Title: Scp2 – Calcium-binding protein in Drosophila melanogaster

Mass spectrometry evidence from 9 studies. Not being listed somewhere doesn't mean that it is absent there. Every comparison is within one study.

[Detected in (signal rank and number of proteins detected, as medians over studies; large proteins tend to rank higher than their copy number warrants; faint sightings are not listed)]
- head	#580 of 5300 (3 studies, 540 to 1200)
- larva	#1200 of 5100 (2 studies, 910 to 1500)
- whole body	#1200 of 3100 (3 studies, 440 to 1600)
- prepupa	#1900 of 6900 (1 study)

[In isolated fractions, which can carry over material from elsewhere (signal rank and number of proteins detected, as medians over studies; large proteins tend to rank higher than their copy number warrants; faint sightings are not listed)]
- brain, mitochondria	#340 of 2000 (1 study)

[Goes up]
- whole third instar Drosophila melanogaster larvae; heterozygous atg2 mutation vs mtDNA mutator alone: 1.6x (n=4)
- whole third instar Drosophila melanogaster larvae; heterozygous dilp1 mutation vs mtDNA mutator alone: 1.7x (n=4)

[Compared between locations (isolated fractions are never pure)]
- Drosophila melanogaster; jump muscle vs flight muscle: 1.4x higher (n=2)